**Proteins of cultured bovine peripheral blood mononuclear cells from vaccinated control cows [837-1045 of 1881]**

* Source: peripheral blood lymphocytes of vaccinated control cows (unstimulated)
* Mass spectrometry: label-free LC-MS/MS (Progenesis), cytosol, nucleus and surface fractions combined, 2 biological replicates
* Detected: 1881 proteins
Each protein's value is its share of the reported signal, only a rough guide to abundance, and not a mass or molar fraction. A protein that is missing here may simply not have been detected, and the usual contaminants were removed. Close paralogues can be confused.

Rank,Gene,Protein name,Abundance (ppm)
837,FKBP4,EntrezGene,84
838,PSB2_BOVIN,UniProtKB/Swiss-Prot,83
839,ZN512_BOVIN,UniProtKB/Swiss-Prot,83
840,A1L532_BOVIN,,83
841,EIF4G1,HGNC Symbol,83
842,NACA,Nascent polypeptide-associated complex subunit alpha,83
843,Q32PK0_BOVIN,,82
844,THOP1,EntrezGene,82
845,F1MDS3_BOVIN,,82
846,F1MTY6_BOVIN,,82
847,A6H7F8_BOVIN,,81
848,PSMB1,EntrezGene,81
849,HCFC1,HGNC Symbol,81
850,OSBP,HGNC Symbol,81
851,Q29630_BOVIN,,81
852,RNPS1,RNA-binding protein with serine-rich domain 1,81
853,POLR2B,DNA-directed RNA polymerase II subunit RPB2,80
854,Q1RMJ1_BOVIN,,80
855,CPNS1_BOVIN,UniProtKB/Swiss-Prot,80
856,A8E4P2_BOVIN,,80
857,HSPH1,Heat shock protein 105 kDa,79
858,NDUBB_BOVIN,UniProtKB/Swiss-Prot,79
859,ALYREF,THO complex subunit 4,78
860,FNBP1,HGNC Symbol,78
861,LMAN1,EntrezGene,78
862,A7YY77_BOVIN,,78
863,TRAP1,"Heat shock protein 75 kDa, mitochondrial",78
864,FTH1,Ferritin heavy chain,77
865,MST4,EntrezGene,77
866,NDUA9_BOVIN,UniProtKB/Swiss-Prot,77
867,TPP2,EntrezGene,77
868,F1N455_BOVIN,,76
869,MT-ATP8,ATP synthase F(0) complex subunit 8,75
870,JUP,Junction plakoglobin,75
871,DYNLL2,"Dynein light chain 2, cytoplasmic",75
872,Q861S4_BOVIN,,75
873,Q9BH12_BOVIN,,74
874,Q8MJX1_BOVIN,,74
875,F1N1G7_BOVIN,,74
876,C14orf49,HGNC Symbol,74
877,Q2KIV7_BOVIN,,74
878,RAD50,HGNC Symbol,73
879,LRRC59,Leucine-rich repeat-containing protein 59,73
880,ENSBTAP00000023500,,73
881,ARCN1,Coatomer subunit delta,73
882,IF6_BOVIN,UniProtKB/Swiss-Prot,73
883,PTPA_BOVIN,UniProtKB/Swiss-Prot,73
884,DNAJA2,DnaJ homolog subfamily A member 2,72
885,A5D982_BOVIN,,72
886,PDHB,"Pyruvate dehydrogenase E1 component subunit beta, mitochondrial",72
887,A7YWH4_BOVIN,,72
888,Q2LGB8_BOVIN,,72
889,TRAF3IP3,EntrezGene,71
890,Q2KJJ0_BOVIN,,71
891,GBE1,EntrezGene,71
892,UGP2,UTP--glucose-1-phosphate uridylyltransferase,71
893,SEC31A,HGNC Symbol,71
894,Q3ZBU5_BOVIN,,71
895,SCAMP3,EntrezGene,70
896,A6QR28_BOVIN,,70
897,CDC37,HGNC Symbol,70
898,MYO1F,HGNC Symbol,70
899,PSIP1,PC4 and SFRS1-interacting protein,69
900,CD84,HGNC Symbol,69
901,SRSF6,EntrezGene,69
902,E1BDP3_BOVIN,,69
903,SMCA4_BOVIN,UniProtKB/Swiss-Prot,69
904,ETFA,EntrezGene,69
905,CEACAM8,EntrezGene,69
906,A7MBJ8_BOVIN,,69
907,A4FV28_BOVIN,,68
908,TM9SF3,HGNC Symbol,68
909,NDUFB5,"NADH dehydrogenase [ubiquinone] 1 beta subcomplex subunit 5, mitochondrial",68
910,Q2TA22_BOVIN,,68
911,TMPO,EntrezGene,68
912,PDCD6IP,HGNC Symbol,67
913,SYHC_BOVIN,UniProtKB/Swiss-Prot,67
914,ATP2A1,Sarcoplasmic/endoplasmic reticulum calcium ATPase 1,67
915,DAD1_BOVIN,UniProtKB/Swiss-Prot,67
916,GCN1L1,HGNC Symbol,67
917,A5PJQ6_BOVIN,,67
918,IF4E_BOVIN,UniProtKB/Swiss-Prot,67
919,A2VE93_BOVIN,,67
920,MTAP,HGNC Symbol,67
921,ITGA5,Integrin alpha-5,66
922,A5PJA6_BOVIN,,66
923,Q0VC96_BOVIN,,66
924,A6QNR9_BOVIN,,66
925,ENSBTAP00000011040,,66
926,EIF3K,Eukaryotic translation initiation factor 3 subunit K,66
927,F1MZU2_BOVIN,,66
928,Q0P5G6_BOVIN,,66
929,Q2HJH4_BOVIN,,66
930,F2Z4I5_BOVIN,,66
931,CD28,EntrezGene,66
932,A2VDX2_BOVIN,,65
933,PTGES3,Prostaglandin E synthase 3,65
934,NFKB1,EntrezGene,64
935,SEP11_BOVIN,UniProtKB/Swiss-Prot,64
936,TTLL12,EntrezGene,64
937,MTNA_BOVIN,UniProtKB/Swiss-Prot,64
938,M2OM_BOVIN,UniProtKB/Swiss-Prot,64
939,A5D7A2_BOVIN,,64
940,F1N1M7_BOVIN,,63
941,Q5KTP6_BOVIN,,63
942,S100A9,EntrezGene,63
943,F1MM79_BOVIN,,63
944,CPSF5_BOVIN,UniProtKB/Swiss-Prot,63
945,F1MWX3_BOVIN,,63
946,F1MNI4_BOVIN,,63
947,SP110,HGNC Symbol,63
948,A6QR15_BOVIN,,63
949,EIF5B,EntrezGene,63
950,SRPRB,HGNC Symbol,62
951,B2Z898_BOVIN,,62
952,SDHC,"Succinate dehydrogenase cytochrome b560 subunit, mitochondrial",62
953,TNFRSF18,HGNC Symbol,62
954,LYN,HGNC Symbol,61
955,STK4_BOVIN,UniProtKB/Swiss-Prot,61
956,DOCK8,HGNC Symbol,61
957,GP9,HGNC Symbol,61
958,ATP6V1H,EntrezGene,61
959,GLB1,EntrezGene,61
960,ANP32A,Acidic leucine-rich nuclear phosphoprotein 32 family member A,61
961,CPSF1_BOVIN,UniProtKB/Swiss-Prot,61
962,STIM1,EntrezGene,61
963,PICALM,EntrezGene,61
964,FKBP5,HGNC Symbol,61
965,PSMD8,EntrezGene,61
966,GLYR1,Cytokine-like nuclear factor N-PAC,60
967,Q52T68_BOVIN,,60
968,A5PKK5_BOVIN,,60
969,ATP6V1C1,V-type proton ATPase subunit C 1,60
970,TOR1AIP1,Torsin-1A-interacting protein 1,60
971,SAR1A,Small COPII coat GTPase SAR1A,60
972,RPS4,Small ribosomal subunit protein eS4,60
973,ENSBTAP00000024660,,59
974,GSPT1,EntrezGene,59
975,MTR1_BOVIN,UniProtKB/Swiss-Prot,59
976,NIPSNAP1,EntrezGene,59
977,Q5E962_BOVIN,,59
978,COPZ1_BOVIN,UniProtKB/Swiss-Prot,59
979,F1MX40_BOVIN,,59
980,FUND2_BOVIN,UniProtKB/Swiss-Prot,59
981,NDUAD_BOVIN,UniProtKB/Swiss-Prot,59
982,A6QPT4_BOVIN,,59
983,ANKRD44,HGNC Symbol,59
984,DIS3,HGNC Symbol,59
985,SART3,EntrezGene,59
986,KAP2_BOVIN,UniProtKB/Swiss-Prot,59
987,KLRG1,HGNC Symbol,59
988,Q3ZC41_BOVIN,,59
989,SUH_BOVIN,UniProtKB/Swiss-Prot,59
990,LUC7L2,HGNC Symbol,58
991,TXNDC5,HGNC Symbol,58
992,PRPS1_BOVIN,UniProtKB/Swiss-Prot,58
993,A0JNA6_BOVIN,,58
994,PEBP1_BOVIN,UniProtKB/Swiss-Prot,57
995,CSK22_BOVIN,UniProtKB/Swiss-Prot,57
996,BPNT1_BOVIN,UniProtKB/Swiss-Prot,57
997,WDR61_BOVIN,UniProtKB/Swiss-Prot,57
998,GNG2,Guanine nucleotide-binding protein G(I)/G(S)/G(O) subunit gamma-2,57
999,ANO6,HGNC Symbol,57
1000,SLAMF6,HGNC Symbol,57
1001,ERH,Enhancer of rudimentary homolog,57
1002,CD22,HGNC Symbol,57
1003,A7Z082_BOVIN,,56
1004,DFNA5,HGNC Symbol,56
1005,HUWE1,EntrezGene,56
1006,PLBD2,EntrezGene,56
1007,CSK2B_BOVIN,UniProtKB/Swiss-Prot,56
1008,BRX1_BOVIN,UniProtKB/Swiss-Prot,55
1009,HPRT_BOVIN,UniProtKB/Swiss-Prot,55
1010,PML,HGNC Symbol,55
1011,E1B794_BOVIN,,55
1012,PLD3,5'-3' exonuclease PLD3,55
1013,THOC1,HGNC Symbol,55
1014,OLA1,Obg-like ATPase 1,55
1015,Q08DN5_BOVIN,,55
1016,ETHE1,"Persulfide dioxygenase ETHE1, mitochondrial",55
1017,Q1JPJ7_BOVIN,,55
1018,EIF3M,EntrezGene,55
1019,A5D7E1_BOVIN,,54
1020,FAM129A,HGNC Symbol,54
1021,MOV10_BOVIN,UniProtKB/Swiss-Prot,54
1022,IKZF1,EntrezGene,54
1023,ACPH_BOVIN,UniProtKB/Swiss-Prot,54
1024,AP3D1_BOVIN,UniProtKB/Swiss-Prot,54
1025,PSMA4,Proteasome subunit alpha type-4,54
1026,PSMB3,Proteasome subunit beta type-3,54
1027,DHPR_BOVIN,UniProtKB/Swiss-Prot,53
1028,A5PKF6_BOVIN,,53
1029,FETUB,Fetuin-B,53
1030,EF1D_BOVIN,UniProtKB/Swiss-Prot,53
1031,DHSB_BOVIN,UniProtKB/Swiss-Prot,53
1032,CLIC4,Chloride intracellular channel protein 4,53
1033,NCF1_BOVIN,UniProtKB/Swiss-Prot,53
1034,HNMT,Histamine N-methyltransferase,52
1035,NFKB2,EntrezGene,52
1036,XRN2,HGNC Symbol,52
1037,TMX1,Thioredoxin-related transmembrane protein 1,52
1038,AP1G1,HGNC Symbol,52
1039,A5D7Q0_BOVIN,,51
1040,TMED9,Transmembrane emp24 domain-containing protein 9,51
1041,MCM6,EntrezGene,51
1042,Q1RMQ1_BOVIN,,51
1043,LG3BP_BOVIN,UniProtKB/Swiss-Prot,51
1044,ENSBTAP00000047888,,51
1045,CAB39,Calcium-binding protein 39,51